Title: msc1 (Multicopy suppressor of chk1 protein 1), Schizosaccharomyces pombe

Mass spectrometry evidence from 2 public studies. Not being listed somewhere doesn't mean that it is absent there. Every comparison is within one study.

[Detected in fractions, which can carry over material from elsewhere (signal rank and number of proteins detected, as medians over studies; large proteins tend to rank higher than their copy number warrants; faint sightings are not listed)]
• cultured cells, culture medium: #300 of 2800 (1 study)

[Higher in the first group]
• culture medium of Schizosaccharomyces pombe cells grown in defined synthetic medium for 12 h; phosphate starvation for 12 h vs phosphate-replete medium: 2.2x (n=3)

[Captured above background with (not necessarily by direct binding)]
• anti-HA pull-downs from fission yeast cells; Ino80-3HA pull-down vs untagged control: quantified only in Ino80-HA bait (n=3)